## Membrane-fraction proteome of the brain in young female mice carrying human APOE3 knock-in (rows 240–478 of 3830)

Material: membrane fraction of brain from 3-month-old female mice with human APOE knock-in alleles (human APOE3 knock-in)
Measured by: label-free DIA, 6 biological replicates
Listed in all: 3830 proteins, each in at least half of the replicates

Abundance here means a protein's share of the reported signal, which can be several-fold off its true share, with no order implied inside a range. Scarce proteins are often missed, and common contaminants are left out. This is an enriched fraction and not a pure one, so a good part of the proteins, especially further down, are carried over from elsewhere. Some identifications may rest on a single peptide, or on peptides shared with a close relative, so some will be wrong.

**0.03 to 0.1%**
Acot7
Acsl6
Actbl2
Actn1
Actr2
Add1
Add2
Ahcyl1
Ak1
Alcam
Aldh1l1
Aldh5a1
Aldoc
Amph
Ank2
Anxa11
Anxa5
Anxa6
Ap2s1
Apoo
Arhgdia
Arpc1a
Arpc3
Arpc4
Arpc5l
Atp1b3
Atp2a2
Atp5f1e
Atp5me
Atp5mk
Atp5pf
Atp6v0c
Atp6v1b1
Atp6v1c1
Atp6v1d
Atp6v1f
Atp6v1h
Baiap2
Bcan
Bcas1
Bin1
Bsn
Cadm4
Calb1
Calr
Camk2d
Camk2g
Canx
Capzb
Cdc42
Cfl1
Cplx1
Cpne6
Crmp1
Csnk2a1
Ctnna2
Ctnnd2
Cyfip2
Ddb1
Ddost
Ddx5
Dlg2
Dlg4
Dnm2
Dnm3
Dpp6
Dpysl3
Dpysl4
Dync1h1
Dynll2
Eef1a1
Eif4a2
Endod1
Eno2
Epb41l1
Epb41l3
Etfa
Fau
Fkbp1a
Fkbp2
Fus
Gatd3
Gdap1
Gdi1
Gja1
Gls
Gmpr
Gna11
Gna14
Gnaz
Gpd2
Grm3
H1-1
H2az1
H2bc26
H3c2
Hadha
Hadhb
Hepacam
Hkdc1
Hnrnpa1
Hnrnpd
Hnrnpdl
Hnrnpl
Homer1
Hp1bp3
Hpcal1
Hsp90b1
Hspa12a
Hspa5
Idh3g
Igsf8
Itpr1
Lactb
Ldha
Letm1
Lgi1
Map1b
Map2
Matr3
Mgst3
Mras
Msn
Mtch2
Mtnd1
Myef2
Myh10
Myl4
Myl6
Myo5a
Napg
Ndrg2
Ndufa1
Ndufa11
Ndufa2
Ndufa6
Ndufa7
Ndufb11
Ndufb4
Ndufs6
Necap1
Negr1
Nfasc
Nipsnap2
Nras
Opa1
Oxct1
Pafah1b2
Palm
Pc
Pdhx
Pdia3
Pebp1
Pfn2
Pgam1
Pgk1
Phyhipl
Plec
Pllp
Plpp3
Ppp2r1a
Ppp3cb
Prdx1
Prdx2
Prdx3
Prdx6
Prkar2b
Prkcg
Prxl2a
Psip1
Ptprz1
Pura
Qdpr
Rab11b
Rab14
Rab2a
Rab37
Rab3c
Rab6b
Rab7a
Rhoa
Rpl13
Rpl14
Rpl18
Rpl22
Rpl27a
Rplp1
Rplp2
Rps16
Rps18
Rps25
Rps3
Rps8
Rps9
Rpsa
Rtn1
Samm50
Septin3
Septin4
Septin6
Septin8
Sfxn1
Sfxn5
Sirpa
Slc12a2
Slc25a13
Slc2a1
Slc8a2
Snap47
Snap91
Snca
Sncb
Sod1
Sp9
Srsf3
Stx12
Stx1a
Sucla2
Suclg1
Sv2a
Sv2b
Syngap1
Synpo
Syt2
Tdrkh
Tmem65
Tomm70
Tpi1
Tpm1
Tpm3
Ttyh1
Tubb2b
Tufm
Ube2n
Uchl1
Uqcr10
Vapa
Wdr1
Ywhah